== DG 18:0_20:4 ==

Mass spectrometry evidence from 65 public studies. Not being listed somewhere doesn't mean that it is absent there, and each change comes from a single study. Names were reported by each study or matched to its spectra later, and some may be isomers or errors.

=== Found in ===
- liver (Mus musculus)	6 studies
- blood plasma (Mus musculus)	5 studies
- heart (Mus musculus)	4 studies
- blood plasma (Homo sapiens)	3 studies
- brain (Mus musculus)	3 studies
- HEK293 cells (Homo sapiens)	2 studies
- feces (Homo sapiens)	2 studies
- MIA PaCa-2 cells (Homo sapiens)	2 studies
- iPSC-derived microglia (Homo sapiens)	2 studies
- basal ganglia (Mus musculus)	2 studies
- cerebellum (Mus musculus)	2 studies
- cerebral cortex (Mus musculus)	2 studies
- hippocampus (Mus musculus)	2 studies
- hypothalamus (Mus musculus)	2 studies
- medulla (Mus musculus)	2 studies
- midbrain (Mus musculus)	2 studies
- pons (Mus musculus)	2 studies
- thalamus (Mus musculus)	2 studies
- liver tumor (Mus musculus)	2 studies
- lung (Mus musculus)	2 studies
- liver (Rattus norvegicus)	2 studies
- blood plasma (Canis lupus familiaris)	1 study
- 17CM98 cells (Canis lupus familiaris)	1 study
- Abram cells (Canis lupus familiaris)	1 study
- Angus cells (Canis lupus familiaris)	1 study
- Bliley cells (Canis lupus familiaris)	1 study
- CML10C2 cells (Canis lupus familiaris)	1 study
- CML6M cells (Canis lupus familiaris)	1 study
- CMT12 cells (Canis lupus familiaris)	1 study
- CMT27 cells (Canis lupus familiaris)	1 study
- CTAC cells (Canis lupus familiaris)	1 study
- Cindy-HSA cells (Canis lupus familiaris)	1 study
- D17 cells (Canis lupus familiaris)	1 study
- DH82 cells (Canis lupus familiaris)	1 study
- Den-HSA cells (Canis lupus familiaris)	1 study
- Gracie cells (Canis lupus familiaris)	1 study
- HMPOS cells (Canis lupus familiaris)	1 study
- Jones cells (Canis lupus familiaris)	1 study
- Kinsey cells (Canis lupus familiaris)	1 study
- McKinley cells (Canis lupus familiaris)	1 study
- Moresco cells (Canis lupus familiaris)	1 study
- Nike cells (Canis lupus familiaris)	1 study
- OS24 cells (Canis lupus familiaris)	1 study
- OSA8 cells (Canis lupus familiaris)	1 study
- PARKS cells (Canis lupus familiaris)	1 study
- SB cells (Canis lupus familiaris)	1 study
- STSA-1 cells (Canis lupus familiaris)	1 study
- Tyler1 cells (Canis lupus familiaris)	1 study
- Tyler2 cells (Canis lupus familiaris)	1 study
- Yamane cells (Canis lupus familiaris)	1 study
- skeletal muscle (Danio rerio)	1 study
- whole body (Haemonchus contortus)	1 study
- MDA-MB-468 cells (Homo sapiens)	1 study
- tongue (Homo sapiens)	1 study
- subcutaneous adipose tissue (Homo sapiens)	1 study
- visceral adipose tissue (Homo sapiens)	1 study
- bone (Homo sapiens)	1 study
- adipose stem cells (Homo sapiens)	1 study
- superior frontal grey matter (Homo sapiens)	1 study
- superior frontal white matter (Homo sapiens)	1 study
- superior parietal grey matter (Homo sapiens)	1 study
- superior parietal white matter (Homo sapiens)	1 study
- A375 cells (Homo sapiens)	1 study
- hippocampus (Homo sapiens)	1 study
- aortic valve (Homo sapiens)	1 study
- U2OS cells (Homo sapiens)	1 study
- PANC-1 cells (Homo sapiens)	1 study
- blood (Homo sapiens)	1 study
- Hep3B cells (Homo sapiens)	1 study
- HT-1080 cells (Homo sapiens)	1 study
- microglia (Homo sapiens)	1 study
- white adipose tissue (Homo sapiens)	1 study
- brain (Mesocricetus auratus)	1 study
- adrenal gland (Mus musculus)	1 study
- brown adipose tissue (Mus musculus)	1 study
- ear skin (Mus musculus)	1 study
- eye (Mus musculus)	1 study
- kidney (Mus musculus)	1 study
- skeletal muscle (Mus musculus)	1 study
- small intestine (Mus musculus)	1 study
- testis (Mus musculus)	1 study
- white adipose tissue (Mus musculus)	1 study
- olfactory bulb (Mus musculus)	1 study
- retina (Mus musculus)	1 study
- lung airways (Mus musculus)	1 study
- lung (Mus musculus with Mycobacterium tuberculosis)	1 study
- inguinal adipose tissue (Mus musculus)	1 study
- perigonadal adipose tissue (Mus musculus)	1 study
- bone marrow myeloid cells (Mus musculus)	1 study
- heart ventricle (Mus musculus)	1 study
- mPDAC1 cells (Mus musculus)	1 study
- pancreatic tumor cancer cells (Mus musculus)	1 study
- pancreatic cancer cells (Mus musculus)	1 study
- microglia (Mus musculus)	1 study
- bone marrow-derived macrophages (Mus musculus)	1 study
- perigonadal white adipose tissue (Mus musculus)	1 study
- cortex (Mus musculus)	1 study
- blood serum (Rattus norvegicus)	1 study
- blood plasma (Rattus norvegicus)	1 study
- hippocampus (Rattus norvegicus)	1 study
- gastrocnemius muscle (Rattus norvegicus)	1 study
- heart (Rattus norvegicus)	1 study
- kidney (Rattus norvegicus)	1 study
- lung (Rattus norvegicus)	1 study

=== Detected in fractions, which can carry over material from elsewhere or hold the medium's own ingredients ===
- skeletal muscle, mitochondria (Homo sapiens)	1 study
- SH-SY5Y cells, endolysosomes (Homo sapiens)	1 study
- heart, mitochondria (Mus musculus)	1 study
- skeletal muscle, mitochondria (Mus musculus)	1 study
- kidney cortex, mitochondria (Rattus norvegicus)	1 study

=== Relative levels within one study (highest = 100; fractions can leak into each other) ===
- Mus musculus: medulla 100, pons 79, cerebellum 72, thalamus 69, down to olfactory bulb 28

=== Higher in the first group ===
- atria of approximately 20-week-old female FVB/N mice; dnPI3K transgene (homozygous) vs non-transgenic, females: 1.5x (n=10)
- atria of approximately 20-week-old male FVB/N mice; dnPI3K transgene (homozygous) vs non-transgenic, males: 1.6x (n=7)
- blood plasma of adult male FVB/NJ mice; streptozotocin-induced diabetes (16 weeks) vs non-diabetic vehicle: 3x (n=6)
- feces of six-month-old infants; atopic dermatitis with food allergy vs atopic dermatitis without food allergy: 12x (n=30)
- left ventricle heart tissue of mice; infarct region 3 h after ischemia/reperfusion vs sham control: 2.6x (n=6)
- left ventricle heart tissue of mice; infarct region 24 h after ischemia/reperfusion vs sham control: 2x (n=6)
- left ventricle heart tissue of mice; infarct region 3 days after ischemia/reperfusion vs sham control: 2.1x (n=6)
- left ventricle heart tissue of mice; border region 3 days after ischemia/reperfusion vs sham control: 2.1x (n=6)
- ventricles of 26-week-old female mice; dilated cardiomyopathy vs non-transgenic, both on standard chow: 2x (n=8)
- ventricles of 26-week-old male mice; dilated cardiomyopathy vs non-transgenic, both on standard chow: 2.2x (n=7)
- liver of male C57BL/6 mice at 8 weeks of diet; trans-fat diet vs control diet, 8 weeks: 6.5x (n=6)
- liver of male C57BL/6 mice at 24 weeks of diet; trans-fat diet vs control diet, 24 weeks: 28x (n=6)
- mouse mPDAC1 pancreatic cancer cells cultured in TIFM (tumor interstitial fluid medium); tung oil-BSA vs fatty acid-free BSA, cells in TIFM: 2x (n=3)
- perigonadal white adipose tissue of adult mice; adipocyte-specific HSL knockout vs control: 1.7x (n=4)

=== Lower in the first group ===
- blood plasma of adult male FVB/N mice; swim training (4 weeks) vs non-swimming: 1.5x (n=6)
- brain of 8-10 week old male C57BL/6J mice; Fads2 knockout vs wild type: 1.6x (n=3)
- brown adipose tissue of 8-10 week old male C57BL/6J mice; Fads2 knockout vs wild type: 3.5x (n=3)
- ear skin of 8-10 week old male C57BL/6J mice; Fads2 knockout vs wild type: 1.7x (n=3)
- eye of 8-10 week old male C57BL/6J mice; Fads2 knockout vs wild type: 2.4x (n=3)
- kidney of 8-10 week old male C57BL/6J mice; Fads2 knockout vs wild type: 2.9x (n=3)
- liver of 8-10 week old male C57BL/6J mice; Fads2 knockout vs wild type: 2.7x (n=3)
- lung of adult female BALB/c mice; 4 weeks after Mycobacterium tuberculosis infection vs uninfected: 1.9x (n=6)
- lung of adult female BALB/c mice; 12 weeks after Mycobacterium tuberculosis infection vs uninfected: 1.7x (n=5)
- microdissected lung airways of adult female BALB/c mice; house dust mite sensitization vs saline, filtered air: 1.9x (n=8)
- microdissected lung airways of adult male BALB/c mice; house dust mite sensitization vs saline, filtered air: 1.6x (n=8)
- KrasG12D; Trp53-null mouse pancreatic ductal adenocarcinoma cells (mPDAC1) cultured in TIFM supplemented with 1.149 mM arginine vs KrasG12D; Trp53-null mouse pancreatic ductal adenocarcinoma cells (mPDAC1) cultured in TIFM; arginine supplementation (1.149 mM) vs none, in TIFM with lipid-replete serum: 1.8x (n=3)
- perigonadal white adipose tissue of adult mice; adipocyte-specific ATGL knockout vs control: 2.2x (n=4)
- skeletal muscle of 8-10 week old male C57BL/6J mice; Fads2 knockout vs wild type: 2.1x (n=3)
- small intestine of 8-10 week old male C57BL/6J mice; Fads2 knockout vs wild type: 6.5x (n=3)
- testis of 8-10 week old male C57BL/6J mice; Fads2 knockout vs wild type: 3.3x (n=3)

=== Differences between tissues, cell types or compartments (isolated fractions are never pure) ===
- brain regions of 92-week-old wild-type C57BL/6N mice; olfactory bulb vs cerebral cortex: 1.6x lower (n=15)